Title: UDP-glucose 6-dehydrogenase 1 (UGD1), Oryza sativa

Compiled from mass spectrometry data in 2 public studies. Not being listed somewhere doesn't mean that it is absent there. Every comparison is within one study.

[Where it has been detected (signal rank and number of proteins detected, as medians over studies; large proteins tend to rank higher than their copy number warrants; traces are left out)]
• shoot  no. 380 of 4300 (1 study)
• shoot (Oryza sativa with Rhizoctonia solani)  no. 410 of 4300 (1 study)
• seedling  no. 1300 of 4200 (1 study)